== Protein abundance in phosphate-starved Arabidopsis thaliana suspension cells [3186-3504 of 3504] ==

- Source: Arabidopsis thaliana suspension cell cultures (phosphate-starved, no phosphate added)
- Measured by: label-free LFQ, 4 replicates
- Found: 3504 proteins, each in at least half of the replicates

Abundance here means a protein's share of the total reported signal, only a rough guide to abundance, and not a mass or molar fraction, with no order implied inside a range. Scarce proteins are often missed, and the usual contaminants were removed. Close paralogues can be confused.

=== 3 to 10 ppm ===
- ABCG7 (ABC transporter G family member 7) [Q9ZU35]
- ABCI1 (ABC transporter I family member 1) [Q9C8T1]
- ABCI10 (ABC transporter I family member 10) [Q8H1R4]
- ACH2 (Acyl-CoA hydrolase 2) [F4HU51]
- AE7 (Protein AE7) [Q9C9G6]
- ALA3 (Phospholipid-transporting ATPase 3) [Q9XIE6]
- ALF4 (Aberrant root formation protein 4) [Q84VX3]
- APE1L (DNA-(apurinic or apyrimidinic site) endonuclease) [Q5XF07]
- APR2 (5'-adenylylsulfate reductase 2, chloroplastic) [P92981]
- APUM23 (Pumilio homolog 23) [Q9C552]
- APUM5 (Pumilio homolog 5) [Q9LJX4]
- ASHR2 (Histone-lysine N-methyltransferase ASHR2) [Q9ZUM9]
- At1g03140 (splicing factor Prp18 family protein) [AT1G03140]
- At1g03900 (Uncharacterized protein At1g03900) [Q681Q7]
- AT1G06720 (P-loop containing nucleoside triphosphate hydrolases superfamily protein)
- AT1G12230 (Aldolase superfamily protein)
- AT1G14300 (ARM repeat superfamily protein)
- AT1G15280 (CASC3/Barentsz eIF4AIII binding protein)
- AT1G17210.1 (IAP-like protein 1)
- AT1G20410 (Pseudouridine synthase family protein)
- At1g20760 (Calcium-binding EF hand family protein) [AT1G20760]
- AT1G25211.1 (F-box family protein)
- AT1G27752 (Ubiquitin system component Cue protein)
- AT1G27760.2 (interferon-related developmental regulator family protein / IFRD protein family)
- AT1G29320 (Transducin/WD40 repeat-like superfamily protein)
- At1g30660 (Primase homolog protein) [F4I6E6]
- At1g32160 (beta-casein (DUF760)) [AT1G32160]
- At1g53645 (hydroxyproline-rich glycoprotein family protein) [AT1G53645]
- At1g61900 (Uncharacterized GPI-anchored protein At1g61900) [Q8GUI4]
- AT1G69340 (appr-1-p processing enzyme family protein)
- At1g71350 (eukaryotic translation initiation factor SUI1 family protein) [AT1G71350]
- AT2G07360 (SH3 domain-containing protein)
- AT2G15270 (PRKR-interacting protein)
- AT2G16660 (Major facilitator superfamily protein)
- At2g19490 (DNA repair protein recA homolog 3, mitochondrial) [Q9ZUP2]
- At2g32020 (Acyl-CoA N-acyltransferases (NAT) superfamily protein) [AT2G32020]
- AT2G37050 (Leucine-rich repeat protein kinase family protein)
- At2g37400 (Tetratricopeptide repeat (TPR)-like superfamily protein) [AT2G37400]
- At2g40430 (Ribosome biogenesis protein NOP53) [O22892]
- At2g45640 (Histone deacetylase complex subunit SAP18) [O64644]
- AT2G45730.1 (eukaryotic initiation factor 3 gamma subunit family protein)
- At2g47250 (Probable pre-mRNA-splicing factor ATP-dependent RNA helicase DEAH3) [O22899]
- At3g05130 (paramyosin-like protein) [AT3G05130]
- At3g07320 (O-Glycosyl hydrolases family 17 protein) [AT3G07320]
- AT3G12480.1 (nuclear factor Y%2C subunit C11)
- AT3G17750.1 (Protein kinase superfamily protein)
- At3g27230 (S-adenosyl-L-methionine-dependent methyltransferases superfamily protein) [AT3G27230]
- AT3G28700 (NADH dehydrogenase ubiquinone complex I%2C assembly factor-like protein (DUF185))
- AT3G32930 (6%2C7-dimethyl-8-ribityllumazine synthase)
- AT3G44850.1 (Protein kinase superfamily protein)
- AT3G47000 (Glycosyl hydrolase family protein)
- AT3G50370 (Uncharacterized protein)
- AT3G51580 (transmembrane protein)
- AT3G56820 (RmlC-type cupin)
- AT3G57320 (threonine-tRNA ligase 2)
- At3g60660 (SKA complex subunit 1 homolog) [Q9LZZ7]
- AT3G61480 (Quinoprotein amine dehydrogenase%2C beta chain-like%3B RIC1-like guanyl-nucleotide exchange factor)
- AT4G04320 (malonyl-CoA decarboxylase family protein)
- AT4G10050 (esterase/lipase/thioesterase family protein)
- At4g12590 (ER membrane protein complex subunit-like protein (Protein of unknown function DUF106%2C transmembrane)) [AT4G12590]
- At4g15770 (RNA binding protein) [AT4G15770]
- AT4G17100.2 (poly(U)-specific endoribonuclease-B protein)
- At4g18465 (Probable pre-mRNA-splicing factor ATP-dependent RNA helicase DEAH9) [F4JRJ6]
- AT4G18905 (Transducin/WD40 repeat-like superfamily protein)
- At4g24780/At1g67750 (Probable pectate lyase 18) [Q9C5M8]
- At4g28450 (WD repeat and SOF domain-containing protein 1) [AT4G28450]
- AT4G30330 (Small nuclear ribonucleoprotein family protein)
- AT4G30990 (ARM repeat superfamily protein)
- At4g32610 (copper ion binding protein) [AT4G32610]
- AT4G37090 (UDP-N-acetylmuramoyl-L-alanyl-D-glutamate-2%2C 6-diaminopimelate ligase)
- At5g01210 (HXXXD-type acyl-transferase family protein) [AT5G01210]
- At5g04520 (3-oxoacyl-acyl-carrier synthase-like protein (Protein of unknown function DUF455)) [AT5G04520]
- AT5G04830 (Nuclear transport factor 2 (NTF2) family protein)
- At5g12850 (Zinc finger CCCH domain-containing protein 56) [Q9LXV4]
- At5g13970 (midasin-like protein) [AT5G13970]
- At5g16890 (Exostosin family protein) [AT5G16890]
- AT5G19950 (tudor domain protein (DUF1767))
- At5g23110 (Zinc finger%2C C3HC4 type (RING finger) family protein) [AT5G23110]
- At5g23390 (polygalacturonase inhibitor (DUF639)) [AT5G23390]
- AT5G24165 ((thale cress) hypothetical protein)
- At5g33300 (chromosome-associated kinesin-like protein) [AT5G33300]
- AT5G35180 (ENHANCED DISEASE RESISTANCE protein (DUF1336))
- At5g35200 (Putative clathrin assembly protein At5g35200) [Q9LHS0]
- AT5G37630.1 (ARM repeat superfamily protein)
- At5g38840 (SMAD/FHA domain-containing protein) [AT5G38840]
- AT5G41880.1 (DNA primase POLA3)
- AT5G43310.5 (COP1-interacting protein-like protein)
- At5g49945 (Uncharacterized protein At5g49945) [Q94CC0]
- AT5G50330 (Protein kinase superfamily protein)
- At5g53180 (Polypyrimidine tract-binding protein homolog 2) [Q9FGL9]
- AT5G55670 (RNA-binding (RRM/RBD/RNP motifs) family protein)
- At5g63670 (Transcription elongation factor SPT4 homolog 2) [Q94C60]
- AT5G64250 (Aldolase-type TIM barrel family protein)
- AT5G64670.1 (Ribosomal protein L18e/L15 superfamily protein)
- B3GALT12/B3GALT14 (Probable beta-1,3-galactosyltransferase 12) [Q66GS2]
- BAK1/SERK5/SERK4/… (BRASSINOSTEROID INSENSITIVE 1-associated receptor kinase 1) [Q94F62]
- BAM1 (Beta-amylase 1, chloroplastic) [Q9LIR6]
- BET12 (Bet1-like SNARE 1-2) [Q94CG2]
- BGAL10 (Beta-galactosidase 10) [Q9FN08]
- BIP3 (Heat shock 70 kDa protein BIP3) [Q8H1B3]
- BSH (Chromatin structure-remodeling complex protein BSH) [P93045]
- BSK3 (Serine/threonine-protein kinase BSK3) [Q8W4L3]
- CDSP32 (Thioredoxin-like protein CDSP32, chloroplastic) [Q9SGS4]
- CER16 (Protein ECERIFERUM 16) [F4K8S5]
- COG8 (Conserved oligomeric Golgi complex subunit 8) [Q84K25]
- CPN60A2 (Chaperonin 60 subunit alpha 2, chloroplastic) [Q56XV8]
- CSLD3 (Cellulose synthase-like protein D3) [Q9M9M4]
- CSP41A (Chloroplast stem-loop binding protein of 41 kDa a, chloroplastic) [Q9LYA9]
- CYCH1-1 (Cyclin-H1-1) [Q8W5S1]
- DMT1 (DNA (cytosine-5)-methyltransferase 1) [P34881]
- DOT2 (SART-1 family protein DOT2) [Q9LFE0]
- FAH (Fumarylacetoacetase) [Q8RW90]
- FGT1 (Protein FORGETTER 1) [F4IF36]
- FPG1 (Formamidopyrimidine-DNA glycosylase) [O80358]
- FTSHI1 (Probable inactive ATP-dependent zinc metalloprotease FTSHI 1, chloroplastic) [O22993]
- FTSZ2-2 (Cell division protein FtsZ homolog 2-2, chloroplastic) [Q9LXJ0]
- GGH2 (Gamma-glutamyl hydrolase 2) [O65355]
- GGR (Heterodimeric geranylgeranyl pyrophosphate synthase small subunit, chloroplastic) [Q39108]
- GPX1 (Phospholipid hydroperoxide glutathione peroxidase 1, chloroplastic) [P52032]
- HMA1 (Probable cadmium/zinc-transporting ATPase HMA1, chloroplastic) [Q9M3H5]
- HOZ (Non-canonical heme oxygenase HOZ, chloroplastic) [Q8LDU1]
- HPAT3 (Hydroxyproline O-arabinosyltransferase 3) [Q9FY51]
- HSCB (Iron-sulfur cluster co-chaperone protein HscB homolog) [Q8L7K4]
- HSP70-16 (Heat shock 70 kDa protein 16) [Q9SAB1]
- IDN2 (Protein INVOLVED IN DE NOVO 2) [Q8VZ79]
- KIN14C/KIN14D (Kinesin-like protein KIN-14C) [Q07970]
- KIN6 (Kinesin-like protein KIN-6) [F4HR11]
- LARP1C (La-related protein 1C) [Q94K80]
- LBD11 (LOB domain-containing protein 11) [Q9SK08]
- LSM1A (Sm-like protein LSM1A) [Q945P8]
- MAA3 (Probable helicase MAGATAMA 3) [B6SFA4]
- MitHPPK/DHPS (Folate synthesis bifunctional protein, mitochondrial) [Q9SZV3]
- MTACP2 (Acyl carrier protein 3, mitochondrial) [Q9FGJ4]
- NIH (DExH-box ATP-dependent RNA helicase DExH2) [F4IDQ6]
- NOC4 (Protein NUCLEOLAR COMPLEX ASSOCIATED 4) [F4IMH3]
- NOF1 (Protein NUCLEOLAR FACTOR 1) [Q8H1E7]
- NOP2B (26S rRNA (cytosine-C(5))-methyltransferase NOP2B) [Q8VYM6]
- NRPD4 (DNA-directed RNA polymerases IV and V subunit 4) [Q6DBA5]
- NUF2 (Kinetochore protein NUF2 homolog) [Q8RXJ0]
- NUP107 (Nuclear pore complex protein NUP107) [Q8L748]
- NUP133 (Nuclear pore complex protein NUP133) [F4IGA5]
- NUP35 (Nuclear pore complex protein NUP35) [O04326]
- NUP85 (Nuclear pore complex protein NUP85) [Q8RXH2]
- P58IPK (DnaJ protein P58IPK homolog) [Q9LYW9]
- PAB (Protein IN CHLOROPLAST ATPASE BIOGENESIS, chloroplastic) [Q94JY0]
- PAE12 (Pectin acetylesterase 12) [Q9SFF6]
- PDK ([Pyruvate dehydrogenase (acetyl-transferring)] kinase, mitochondrial) [Q9SBJ1]
- PHYB/PHYD (Phytochrome B) [P14713]
- PPC2 (Phosphoenolpyruvate carboxylase 2) [Q5GM68]
- PRORP2 (Proteinaceous RNase P 2) [Q680B9]
- PRP38 (Pre-mRNA-splicing factor 38) [Q8LB54]
- PSBP2/PSBP1 (Putative oxygen-evolving enhancer protein 2-2) [O49344]
- PSD3 (Phosphatidylserine decarboxylase proenzyme 3) [A4GNA8]
- PSY1 (Phytoene synthase 1, chloroplastic) [P37271]
- PUB43 (U-box domain-containing protein 43) [Q9SFX2]
- PUX7 (Plant UBX domain-containing protein 7) [Q94JZ8]
- RBM25 (RNA-binding motif protein 25) [Q8VY15]
- RBP45B (Polyadenylate-binding protein RBP45B) [Q9SAB3]
- RBP47B' (Polyadenylate-binding protein RBP47B') [Q8VXZ9]
- RDR2 (RNA-dependent RNA polymerase 2) [O82504]
- RFS6 (Probable galactinol--sucrose galactosyltransferase 6) [Q8RX87]
- RH21 (DEAD-box ATP-dependent RNA helicase 21) [P93008]
- RH8 (DEAD-box ATP-dependent RNA helicase 8) [Q8RXK6]
- RPA3A (Replication protein A 14 kDa subunit A) [Q9LXK1]
- RPL6 (Large ribosomal subunit protein uL6c) [O23049]
- RPS10 (Small ribosomal subunit protein uS10c) [Q9LK61]
- rps2 (Small ribosomal subunit protein uS2c) [P56797]
- RPS4 (Small ribosomal subunit protein uS4m) [Q31708]
- RZ1B (Glycine-rich RNA-binding protein RZ1B) [O22703]
- SAHH2 (Adenosylhomocysteinase 2) [Q9LK36]
- SH3P3 (SH3 domain-containing protein 3) [Q8L7W0]
- SIA2 (Sialyltransferase-like protein 2) [Q8RY00]
- SKI2 (DExH-box ATP-dependent RNA helicase DExH11) [F4JAA5]
- SKI3 (Tetratricopeptide repeat protein SKI3) [F4I3Z5]
- SKP1B (SKP1-like protein 1B) [Q9FHW7]
- SNAP33 (SNAP25 homologous protein SNAP33) [Q9S7P9]
- STY8/STY17 (Serine/threonine-protein kinase STY8) [O22558]
- SUN1 (SUN domain-containing protein 1) [Q9FF75]
- SUR1 (S-alkyl-thiohydroximate lyase SUR1) [Q9SIV0]
- SWA2 (Protein SLOW WALKER 2) [F4IDC2]
- SYP42 (Syntaxin-42) [Q9SWH4]
- TBL36 (Protein trichome birefringence-like 36) [Q940H3]
- THO1 (THO complex subunit 1) [Q93VM9]
- TOPP4 (Serine/threonine-protein phosphatase PP1 isozyme 4) [P48484]
- TOPP6 (Serine/threonine-protein phosphatase PP1 isozyme 6) [P48486]
- TOR (Serine/threonine-protein kinase TOR) [Q9FR53]
- TPLATE (Protein TPLATE) [F4J8D3]
- TTL (Uric acid degradation bifunctional protein TTL) [Q9LVM5]
- UCH3 (Ubiquitin carboxyl-terminal hydrolase 3) [Q8GWE1]
- VIP2 (Protein PAF1 homolog) [F4HQA1]
- VPS11 (Vacuolar protein-sorting-associated protein 11 homolog) [Q9SJ40]
- VPS15 (Serine/threonine-protein kinase VPS15) [Q9M0E5]
- VTE1 (Tocopherol cyclase, chloroplastic) [Q94FY7]
- WLIM2B (LIM domain-containing protein WLIM2b) [Q9M047]

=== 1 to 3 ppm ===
- ABCB6 (ABC transporter B family member 6) [Q8LPT1]
- AGD7 (ADP-ribosylation factor GTPase-activating protein AGD7) [O80925]
- APR3 (5'-adenylylsulfate reductase 3, chloroplastic) [P92980]
- APY2 (Apyrase 2) [Q9SPM5]
- ASK21/ASK20 (SKP1-like protein 21) [Q8LF97]
- ASPG1 (Protein ASPARTIC PROTEASE IN GUARD CELL 1) [Q9LS40]
- At1g05150 (Uncharacterized TPR repeat-containing protein At1g05150) [O23052]
- At1g05910 (ATPase family AAA domain-containing protein At1g05910) [F4IAE9]
- At1g06550 (3-hydroxyisobutyryl-CoA hydrolase-like protein 5) [Q9SHJ8]
- At1g16210 (coiled-coil protein) [AT1G16210]
- AT1G24300 (GYF domain-containing protein)
- At1g28400 (GATA zinc finger protein) [AT1G28400]
- AT1G30540 (Actin-like ATPase superfamily protein)
- AT1G48090 (calcium-dependent lipid-binding family protein)
- AT1G49400.1 (Nucleic acid-binding%2C OB-fold-like protein)
- AT1G52320 (kinesin-like protein)
- At1g59600 (ZCW7) [AT1G59600]
- AT1G63610 (Uncharacterized protein)
- At1g69030 (BSD domain-containing protein) [AT1G69030]
- At1g71850 (Ubiquitin carboxyl-terminal hydrolase family protein) [AT1G71850]
- At2g20280 (Zinc finger CCCH domain-containing protein 21) [Q9SK74]
- AT2G26780 (ARM repeat superfamily protein)
- AT2G36410 (transcriptional activator (DUF662))
- AT2G37970.1 (SOUL heme-binding family protein)
- AT2G38570 (PRC-barrel domain-containing protein)
- At2g39360 (Probable receptor-like protein kinase At2g39360) [O80623]
- At2g47850 (Zinc finger CCCH domain-containing protein 32) [Q84W91]
- At3g02730 (Thioredoxin F1, chloroplastic) [Q9XFH8]
- AT3G11450.1 (DnaJ and Myb-like DNA-binding domain-containing protein)
- At3g17160 (At3g17160) [AT3G17160]
- AT3G49490.1 (hypothetical protein)
- AT3G49990.1 (Low temperature viability protein)
- AT3G55600 (Membrane fusion protein Use1)
- AT3G57340 (DnaJ heat shock amino-terminal domain protein (DUF1977))
- AT4G01000 (Ubiquitin-like superfamily protein)
- At4g10330 (glycine-rich protein) [AT4G10330]
- AT4G24175 (kinesin-like protein)
- AT4G24200 (Transcription elongation factor (TFIIS) family protein)
- AT4G31570 (nucleoporin)
- AT4G35500 (Protein kinase superfamily protein)
- AT4G36420.1 (Ribosomal protein L12 family protein)
- AT4G37190 (plasma membrane%2C autoregulation-binding site%2C misato segment II%2C myosin-like%2C tubulin/FtsZ protein)
- AT4G37820 (transmembrane protein)
- At5g05365 (Heavy metal transport/detoxification superfamily protein) [AT5G05365]
- AT5G08450.3 (zinc finger CCCH domain protein)
- AT5G09840.1 (Putative endonuclease or glycosyl hydrolase)
- At5g20600 (ribosomal RNA processing-like protein) [AT5G20600]
- At5g27410 (Branched-chain-amino-acid aminotransferase-like protein 2) [Q9ASR4]
- At5g47840 (Adenylate kinase 2, chloroplastic) [Q9FIJ7]
- At5g48800 (BTB/POZ domain-containing protein At5g48800) [Q9FKB6]
- AT5G51150.1 (Mitochondrial import inner membrane translocase subunit Tim17/Tim22/Tim23 family protein)
- At5g52882 (P-loop containing nucleoside triphosphate hydrolases superfamily protein) [AT5G52882]
- At5g64680 (Mediator-associated protein 2) [F4KF27]
- AUG4 (AUGMIN subunit 4) [Q8GYM3]
- BAM8 (Beta-amylase 8) [Q9FH80]
- CSU1 (E3 ubiquitin-protein ligase CSU1) [Q9SY88]
- CYP81F2 (Cytochrome P450 81F2) [Q9LVD6]
- EBS (Chromatin remodeling protein EBS) [F4JL28]
- FCLY (Farnesylcysteine lyase) [P57681]
- FLAP1 (FLUCTUATING-LIGHT-ACCLIMATION protein 1, chloroplastic) [Q8RWI0]
- FTSHI2 (Probable inactive ATP-dependent zinc metalloprotease FTSHI 2, chloroplastic) [A8MPR5]
- GAUT4 (Probable galacturonosyltransferase 4) [Q93ZX7]
- GCP3 (Gamma-tubulin complex component 3) [Q9FG37]
- GLUTRBP (Glutamyl-tRNA reductase-binding protein, chloroplastic) [Q9LU39]
- HMGB7 (High mobility group B protein 7) [Q8LDF9]
- HP30-1 (Chloroplastic import inner membrane translocase subunit HP30-1) [Q9SCK3]
- ICP55 (Intermediate cleaving peptidase 55, mitochondrial) [F4HZG9]
- IF3-1 (Translation initiation factor IF3-1, mitochondrial) [Q6NLP2]
- IQD32 (Protein IQ-DOMAIN 32) [Q9FXI5]
- IRX14 (Beta-1,4-xylosyltransferase IRX14) [Q8L707]
- ISE2 (DExH-box ATP-dependent RNA helicase DExH15 chloroplastic) [B9DFG3]
- LAP3 (Leucine aminopeptidase 3, chloroplastic) [Q8RX72]
- MAP65-5 (65-kDa microtubule-associated protein 5) [Q9ZVJ3]
- MED14 (Mediator of RNA polymerase II transcription subunit 14) [Q9SR02]
- MFL1 (Protein MITOFERRINLIKE 1, chloroplastic) [Q9FHX2]
- MOS14 (Transportin MOS14) [Q8GUL2]
- MOS2 (Protein MOS2) [Q9C801]
- NAA25 (N-terminal acetyltransferase B complex auxiliary subunit NAA25) [F4KEY9]
- NCA1 (Protein NCA1) [Q9M2V1]
- NDC1 (Alternative NAD(P)H-ubiquinone oxidoreductase C1, chloroplastic/mitochondrial) [Q8GXR9]
- NDC80 (Kinetochore protein NDC80 homolog) [Q9M1G5]
- PA200 (Proteasome activator subunit 4) [F4JC97]
- PEL1 (Protein PELOTA 1) [Q9ZT87]
- PEP (RNA-binding KH domain-containing protein PEPPER) [Q9SZH4]
- PRP40B (Pre-mRNA-processing protein 40B) [F4JCC1]
- PS2 (Inorganic pyrophosphatase 1) [Q67YC0]
- PUB13 (U-box domain-containing protein 13) [Q9SNC6]
- PUB14 (U-box domain-containing protein 14) [Q8VZ40]
- RABA2D (Ras-related protein RABA2d) [Q9FIF9]
- RLP4 (Receptor-like protein 4) [F4HWL3]
- RPL31 (Large ribosomal subunit protein bL31c) [Q9FWS4]
- RPL36AA (Large ribosomal subunit protein eL42z/eL42y) [O23290]
- RPL3A (Large ribosomal subunit protein uL3c) [Q9SKX4]
- SDF2 (Stromal cell-derived factor 2-like protein) [Q93ZE8]
- SHM7 (Serine hydroxymethyltransferase 7) [Q84WV0]
- SPT6 (Transcription elongation factor SPT6 homolog) [A8MS85]
- STL1 (Probable glycosyltransferase STELLO1) [O22943]
- TIC (Protein TIME FOR COFFEE) [Q94KE2]
- TOP2 (DNA topoisomerase 2) [P30182]
- UBP2 (Ubiquitin carboxyl-terminal hydrolase 2) [Q8W4N3]
- UGT73B4/UGT73B5 (UDP-glycosyltransferase 73B4) [Q7Y232]
- UGT85A2/UGT85A1 (UDP-glycosyltransferase 85A2) [Q9ZWJ3]
- VPS41 (Vacuolar protein sorting-associated protein 41 homolog) [P93043]
- XRN2 (5'-3' exoribonuclease 2) [Q9FQ02]
- YBEY (Endoribonuclease YBEY, chloroplastic) [Q8L5Z4]

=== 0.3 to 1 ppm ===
- At1g50620 (RING/FYVE/PHD zinc finger superfamily protein) [AT1G50620]
- At3g13940 (DNA binding / DNA-directed RNA polymerase) [AT3G13940]
- AT3G15351 (P53/DNA damage-regulated protein)
- At3g15360 (Thioredoxin M4, chloroplastic) [Q9SEU6]
- AT3G56210 (ARM repeat superfamily protein)
- At4g02110 (BRCT domain-containing protein At4g02110) [O04251]
- At4g22960 (FAM63A-like protein (DUF544)) [AT4G22960]
- At4g37330 (cytochrome P450%2C family 81%2C subfamily D%2C polypeptide 4) [AT4G37330]
- At4g38760 (nucleoporin (DUF3414)) [AT4G38760]
- AT5G23590 (DNAJ heat shock N-terminal domain-containing protein)
- At5g35735 (Cytochrome b561 and DOMON domain-containing protein At5g35735) [Q9FKH6]
- FKBP19 (Peptidyl-prolyl cis-trans isomerase FKBP19, chloroplastic) [Q9LYR5]
- IJ (Protein Iojap, chloroplastic) [Q9LDY9]
- IQD28 (Protein IQ-DOMAIN 28) [Q8GZ87]
- KIN7K (Kinesin-like protein KIN-7K, chloroplastic) [F4J8L3]
- PTEN2B (Phosphatidylinositol 3,4,5-trisphosphate 3-phosphatase and protein-tyrosine-phosphatase PTEN2B) [Q8H106]
- SPI (Protein SPIRRIG) [F4HZB2]
- UBP24 (Ubiquitin carboxyl-terminal hydrolase 24) [Q9FPS3]

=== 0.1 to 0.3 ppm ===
- AT3G10880 (tropomyosin)

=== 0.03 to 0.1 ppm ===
- AT4G33740 (myb-like protein X)